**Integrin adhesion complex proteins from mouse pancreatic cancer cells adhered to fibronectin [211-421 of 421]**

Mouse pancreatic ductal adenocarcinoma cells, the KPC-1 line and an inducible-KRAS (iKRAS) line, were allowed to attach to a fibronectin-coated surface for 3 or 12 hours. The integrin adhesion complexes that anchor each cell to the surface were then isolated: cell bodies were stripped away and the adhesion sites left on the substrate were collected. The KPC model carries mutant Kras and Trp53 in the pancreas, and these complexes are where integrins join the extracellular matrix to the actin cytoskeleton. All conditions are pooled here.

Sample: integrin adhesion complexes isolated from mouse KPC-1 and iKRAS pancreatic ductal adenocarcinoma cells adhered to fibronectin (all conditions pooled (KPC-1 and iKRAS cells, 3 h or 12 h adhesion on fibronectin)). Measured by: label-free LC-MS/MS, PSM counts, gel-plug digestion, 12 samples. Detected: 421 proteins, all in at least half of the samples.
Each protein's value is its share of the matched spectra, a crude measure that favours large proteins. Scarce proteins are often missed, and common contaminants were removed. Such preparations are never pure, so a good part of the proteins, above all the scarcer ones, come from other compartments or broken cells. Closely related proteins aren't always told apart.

| Symbol | Amount (%) | Found in | Known location |
| --- | --- | --- | --- |
| Ilf2 | 0.082 | 12/12 | nucleus and nucleolus |
| Arpc2 | 0.08 | 10/12 | cytoplasm and cytoskeleton |
| Septin11 | 0.08 | 8/12 | cytoplasm and cytoskeleton |
| Hnrnpc | 0.079 | 9/12 | nucleus |
| Septin2 | 0.079 | 11/12 | cytoplasm and cytoskeleton |
| Rps23 | 0.079 | 10/12 | cytoplasm and cytosol |
| Septin9 | 0.078 | 10/12 | cytoplasm and cytoskeleton |
| Phgdh | 0.078 | 11/12 |  |
| P3h1 | 0.077 | 9/12 | endoplasmic reticulum and secreted |
| Coro1c | 0.077 | 10/12 | cell membrane and cell projection |
| Cfl1 | 0.077 | 12/12 | nucleus and cytoplasm |
| Rpl11 | 0.076 | 11/12 | nucleus and nucleolus |
| Rps6 | 0.076 | 11/12 | cytoplasm and nucleus |
| Rps17 | 0.076 | 11/12 | cytoplasm and nucleus |
| Itgb4 | 0.074 | 8/12 | cell membrane and cell junction |
| Septin7 | 0.073 | 10/12 | cytoplasm and chromosome |
| Myadm | 0.072 | 12/12 | membrane |
| Rps10 | 0.071 | 12/12 | cytoplasm and nucleus |
| Rpl17 | 0.07 | 10/12 | cytoplasm |
| Rpl7a | 0.07 | 12/12 | cytoplasm |
| Cdc42 | 0.07 | 11/12 | cell membrane and midbody |
| Cavin1 | 0.07 | 10/12 | membrane and caveola |
| Cdh1 | 0.069 | 8/12 | cell junction and adherens junction |
| Npm1 | 0.069 | 11/12 | nucleus and nucleolus |
| Rab8a | 0.069 | 9/12 | cell membrane and Golgi |
| Csnk2a1 | 0.068 | 8/12 | nucleus |
| Prss12 | 0.068 | 7/12 | secreted |
| Rtcb | 0.068 | 11/12 | nucleus and cytoplasm |
| Actr3 | 0.067 | 7/12 | cytoplasm and cytoskeleton |
| Clu | 0.067 | 10/12 | secreted and nucleus |
| Eif3i | 0.066 | 9/12 | cytoplasm |
| Snrpf | 0.066 | 11/12 | cytoplasm and cytosol |
| Rpl35 | 0.066 | 11/12 | cytoplasm |
| Rpl9 | 0.066 | 11/12 | cytoplasm |
| F13a1 | 0.065 | 10/12 | cytoplasm and secreted |
| Rab10 | 0.064 | 7/12 | cytoplasmic vesicle membrane and Golgi |
| Col6a1 | 0.064 | 10/12 | secreted and extracellular space |
| Kif5b | 0.064 | 11/12 | cytoplasm and cytoskeleton |
| Nudt21 | 0.064 | 9/12 | nucleus and cytoplasm |
| Rps20 | 0.063 | 11/12 | cytoplasm |
| Eif3b | 0.063 | 7/12 | cytoplasm and stress granule |
| Rsl1d1 | 0.062 | 11/12 | nucleus and nucleolus |
| Rcc2 | 0.062 | 9/12 | nucleus and nucleolus |
| Prdx1 | 0.062 | 8/12 | cytoplasm |
| Hsp90aa1 | 0.062 | 7/12 | nucleus and cytoplasm |
| Pls3 | 0.061 | 6/12 | cytoplasm |
| Rpl18 | 0.06 | 10/12 | cytoplasm and cytosol |
| Drg1 | 0.06 | 11/12 | nucleus and cytoplasm |
| Aco1 | 0.06 | 9/12 | cytoplasm and cytosol |
| Fbln1 | 0.059 | 10/12 | secreted and extracellular space |
| Itga3 | 0.059 | 6/12 | cell membrane and cell projection |
| Ssb | 0.059 | 9/12 | nucleus |
| Fau | 0.059 | 12/12 | nucleus and cytoplasm |
| Wnt5a | 0.058 | 7/12 | secreted and extracellular space |
| Ptbp1 | 0.058 | 12/12 | nucleus |
| Myl12b | 0.057 | 11/12 |  |
| Pgm1 | 0.057 | 8/12 | cytoplasm |
| Rpl13 | 0.056 | 8/12 | cytoplasm |
| Igfbp2 | 0.056 | 11/12 | secreted |
| Hnrnpa1 | 0.056 | 9/12 | nucleus and cytoplasm |
| Ddx17 | 0.055 | 6/12 | nucleus and nucleolus |
| Rpl31 | 0.055 | 11/12 | cytoplasm |
| Tpm3 | 0.055 | 8/12 | cytoplasm and cytoskeleton |
| Hmgb2 | 0.054 | 6/12 | nucleus and chromosome |
| Ngf | 0.054 | 10/12 | secreted and endosome lumen |
| Jup | 0.054 | 9/12 | cell junction and adherens junction |
| Eif4a1 | 0.053 | 8/12 | cytoplasm and perinuclear region |
| Qsox1 | 0.052 | 9/12 | Golgi and secreted |
| Ybx3 | 0.052 | 7/12 | cytoplasm and nucleus |
| Actr2 | 0.051 | 8/12 | cytoplasm and cytoskeleton |
| Lima1 | 0.051 | 9/12 | cytoplasm and cell junction |
| Rpl36a | 0.05 | 11/12 | cytoplasm |
| Elavl1 | 0.05 | 8/12 | cytoplasm and nucleus |
| Nop58 | 0.049 | 11/12 | nucleus and nucleolus |
| Hspb1 | 0.049 | 9/12 | cytoplasm and nucleus |
| Clic1 | 0.049 | 10/12 | nucleus and cytoplasm |
| Ywhaq | 0.049 | 11/12 | cytoplasm |
| Ganab | 0.049 | 8/12 | endoplasmic reticulum and Golgi |
| Gar1 | 0.048 | 9/12 | nucleus and nucleolus |
| G3bp2 | 0.048 | 7/12 | cytoplasm and stress granule |
| Igf2 | 0.048 | 12/12 | secreted |
| Rpl34 | 0.048 | 12/12 | cytoplasm and cytosol |
| Rps11 | 0.048 | 11/12 | cytoplasm and nucleus |
| Lgals8 | 0.048 | 10/12 | cytoplasmic vesicle and cytoplasm |
| Ptk2 | 0.047 | 9/12 | cell junction and focal adhesion |
| Coro1b | 0.047 | 9/12 | cytoplasm and cytoskeleton |
| Tpi1 | 0.047 | 9/12 | cytoplasm |
| Lpp | 0.047 | 8/12 | nucleus and cytoplasm |
| Postn | 0.046 | 6/12 | Golgi and secreted |
| Spon1 | 0.046 | 6/12 | secreted and extracellular space |
| Cpb2 | 0.046 | 10/12 | secreted |
| P4ha2 | 0.045 | 10/12 | endoplasmic reticulum |
| Eif4g1 | 0.045 | 9/12 | cytoplasm and nucleus |
| Rpsa | 0.045 | 11/12 | cell membrane and cytoplasm |
| Ccdc80 | 0.044 | 6/12 | secreted and extracellular space |
| Vcp | 0.044 | 9/12 | cytoplasm and cytosol |
| Dsp | 0.044 | 8/12 | cell junction and desmosome |
| Eif3e | 0.044 | 8/12 | cytoplasm and nucleus |
| Wdr1 | 0.043 | 8/12 | cytoplasm and cytoskeleton |
| Blvrb | 0.043 | 9/12 | cytoplasm |
| Ppfibp1 | 0.042 | 7/12 | cytoplasm and cell cortex |
| Parvb | 0.042 | 10/12 | cell junction and focal adhesion |
| H3-5 | 0.042 | 9/12 | nucleus and chromosome |
| Ldhb | 0.041 | 9/12 | cytoplasm and mitochondrion |
| Capn2 | 0.041 | 9/12 | cytoplasm and cell membrane |
| F8 | 0.041 | 10/12 | secreted and extracellular space |
| Eftud2 | 0.04 | 9/12 | nucleus |
| Rpl4 | 0.039 | 9/12 | cytoplasm |
| Nhp2 | 0.039 | 10/12 | nucleus and nucleolus |
| Hdac1 | 0.039 | 8/12 | nucleus |
| Plod2 | 0.039 | 9/12 | rough endoplasmic reticulum membrane |
| Lasp1 | 0.039 | 7/12 | cytoplasm and cell cortex |
| Dpysl2 | 0.039 | 8/12 | cytoplasm and cytosol |
| Rps29 | 0.039 | 11/12 | cytoplasm and cytosol |
| C4b | 0.039 | 11/12 | secreted and cell surface |
| Hnrnpa2b1 | 0.039 | 6/12 | nucleus and nucleoplasm |
| Ppp1ca | 0.039 | 8/12 | cytoplasm and nucleus |
| Thbs4 | 0.038 | 8/12 | endoplasmic reticulum and sarcoplasmic reticulum |
| Rps25 | 0.036 | 9/12 | cytoplasm |
| Rpl38 | 0.036 | 8/12 | cytoplasm |
| Lgals4 | 0.036 | 6/12 |  |
| Hnrnpul2 | 0.035 | 7/12 | nucleus |
| Myo18a | 0.035 | 6/12 | Golgi and cytoplasm |
| Bmp1 | 0.035 | 6/12 | Golgi and secreted |
| Eif2s2 | 0.035 | 8/12 | cytoplasm and cytosol |
| Snu13 | 0.034 | 8/12 | nucleus and nucleolus |
| Pdgfb | 0.034 | 8/12 | secreted |
| Rbmx | 0.034 | 9/12 | nucleus |
| Matr3 | 0.033 | 7/12 | nucleus |
| Vdac2 | 0.033 | 7/12 | mitochondrion and membrane |
| Rpl15 | 0.033 | 10/12 | cytoplasm |
| Gnb1 | 0.033 | 8/12 |  |
| Capzb | 0.032 | 8/12 | cytoplasm and cytoskeleton |
| Hnrnpd | 0.032 | 7/12 | nucleus and cytoplasm |
| Cyb5r3 | 0.032 | 8/12 | endoplasmic reticulum and mitochondrion |
| Edil3 | 0.032 | 6/12 | secreted |
| Tnks1bp1 | 0.031 | 6/12 | nucleus and cytoplasm |
| Rpl14 | 0.031 | 11/12 | cytoplasm |
| Cct5 | 0.031 | 7/12 | cytoplasm and cytoskeleton |
| Fermt2 | 0.03 | 7/12 | cytoplasm and cell cortex |
| Rpl18a | 0.03 | 10/12 | cytoplasm |
| Rpl35a | 0.03 | 7/12 | cytoplasm |
| Rala | 0.03 | 8/12 | cell membrane and cleavage furrow |
| Capza1 | 0.029 | 8/12 | cytoplasm and cytoskeleton |
| Hnrnpab | 0.029 | 8/12 | nucleus and cytoplasm |
| Drg2 | 0.028 | 7/12 | nucleus and cytoplasm |
| Efemp1 | 0.028 | 6/12 | secreted and extracellular space |
| Cd44 | 0.028 | 9/12 | cell membrane and cell projection |
| Rab7a | 0.027 | 6/12 | cytoplasmic vesicle and phagosome membrane |
| Arpc3 | 0.027 | 8/12 | cytoplasm and cytoskeleton |
| Cpt2 | 0.027 | 7/12 | mitochondrion |
| Gnai2 | 0.026 | 6/12 | cytoplasm and cytoskeleton |
| Pdia6 | 0.026 | 9/12 | endoplasmic reticulum and cell membrane |
| Pdlim5 | 0.026 | 6/12 | postsynaptic density and presynapse |
| Cilp | 0.026 | 8/12 | secreted and extracellular space |
| Hnrnpl | 0.026 | 8/12 | nucleus and nucleoplasm |
| Dynll1 | 0.025 | 8/12 | cytoplasm and cytoskeleton |
| Mapre2 | 0.025 | 9/12 | cytoplasm and cytoskeleton |
| Snrpb2 | 0.025 | 6/12 | nucleus |
| Pgd | 0.024 | 6/12 | cytoplasm |
| Rps5 | 0.024 | 9/12 | cytoplasm and nucleus |
| Btf3 | 0.024 | 9/12 | cytoplasm and nucleus |
| Triobp | 0.024 | 6/12 | nucleus and cytoplasm |
| Rock2 | 0.023 | 6/12 | cytoplasm and cell membrane |
| Rbm14 | 0.023 | 6/12 | nucleus and nucleolus |
| Srsf3 | 0.022 | 6/12 | nucleus and cytoplasm |
| U2af1 | 0.022 | 6/12 | nucleus |
| Psat1 | 0.022 | 8/12 |  |
| Rpl7 | 0.022 | 8/12 | cytoplasm |
| Rpl37a | 0.022 | 6/12 | cytoplasm |
| Snrnp70 | 0.022 | 6/12 | nucleus and nucleoplasm |
| Srsf2 | 0.022 | 8/12 | nucleus and nucleoplasm |
| Capn1 | 0.021 | 8/12 | cytoplasm and cell membrane |
| Arpc5l | 0.021 | 8/12 | cytoplasm and cytoskeleton |
| Rpl19 | 0.021 | 7/12 | cytoplasm |
| Rpf2 | 0.02 | 6/12 | nucleus and nucleolus |
| Arpc4 | 0.02 | 8/12 | cytoplasm and cytoskeleton |
| St13 | 0.02 | 6/12 | cytoplasm |
| Hnrnpm | 0.02 | 6/12 | nucleus |
| Vars1 | 0.02 | 6/12 |  |
| Capza2 | 0.02 | 6/12 |  |
| Etf1 | 0.019 | 8/12 | cytoplasm |
| Gprc5a | 0.019 | 7/12 | cell membrane |
| Plscr1 | 0.019 | 6/12 | cell membrane and nucleus |
| Tes | 0.019 | 6/12 | cytoplasm and cell junction |
| Aldoa | 0.019 | 6/12 | cytoplasm and myofibril |
| Ddx1 | 0.019 | 7/12 | nucleus and cytoplasm |
| Tardbp | 0.018 | 6/12 | nucleus and cytoplasm |
| Ctnnd1 | 0.018 | 6/12 | cell junction and adherens junction |
| Rpl21 | 0.018 | 7/12 | cytoplasm and cytosol |
| Snrpa | 0.017 | 7/12 | nucleus |
| Caprin1 | 0.017 | 7/12 | cytoplasm and cytoplasmic ribonucleoprotein granule |
| Snrpa1 | 0.017 | 6/12 | nucleus |
| Nop2 | 0.017 | 6/12 | nucleus and nucleolus |
| Ptp4a1 | 0.016 | 6/12 | cell membrane and early endosome |
| Rplp0 | 0.016 | 6/12 | nucleus and cytoplasm |
| Rps27 | 0.016 | 7/12 | cytoplasm and nucleus |
| Eif1a | 0.016 | 6/12 | cytoplasm |
| Tnc | 0.015 | 6/12 | secreted and extracellular space |
| Alyref | 0.014 | 6/12 | nucleus and cytoplasm |
| Atp5f1a | 0.014 | 6/12 | mitochondrion and cell membrane |
| Uxs1 | 0.014 | 6/12 | Golgi |
| Hspa9 | 0.014 | 6/12 | mitochondrion and nucleus |
| Dnajb11 | 0.013 | 6/12 | endoplasmic reticulum |
| Raly | 0.013 | 6/12 | nucleus |
| Capns1 | 0.013 | 6/12 | cytoplasm and cell membrane |
| Eif3l | 0.013 | 6/12 | cytoplasm |
| Plaur | 0.013 | 6/12 | cell membrane and secreted |
| Prkaca | 0.012 | 6/12 | cytoplasm and cell membrane |
| Sbds | 0.012 | 6/12 | cytoplasm and nucleus |
| Pfn1 | 0.012 | 6/12 | cytoplasm and cytoskeleton |